# dpy-23 (AP-2 complex subunit mu) in Caenorhabditis elegans

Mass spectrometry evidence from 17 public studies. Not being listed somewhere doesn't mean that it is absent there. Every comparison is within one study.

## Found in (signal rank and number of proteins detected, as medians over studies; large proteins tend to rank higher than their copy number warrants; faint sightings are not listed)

• L4 larva [#1100 of 6000 (1 study)]
• whole body [#1600 of 5200 (6 studies, 1200 to 3000)]
• whole animal [#1600 of 5000 (3 studies, 1300 to 3000)]
• young adult [#1700 of 5200 (2 studies, 1400 to 2000)]
• whole organism [#2100 of 4500 (4 studies, 1200 to 2500)]
• gravid adult [#2400 of 3400 (1 study)]

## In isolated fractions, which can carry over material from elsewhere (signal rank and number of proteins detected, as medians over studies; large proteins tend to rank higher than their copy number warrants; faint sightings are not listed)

• L4 larva, mitochondria [#540 of 5900 (1 study)]
• whole-animal lysate, insoluble fraction [#690 of 2700 (1 study)]

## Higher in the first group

• insoluble fraction of lysate from non-synchronized hsp-17 deletion Caenorhabditis elegans heated at 37 °C; added Hsp16.2 vs no added chaperone: 2.2x (n=4)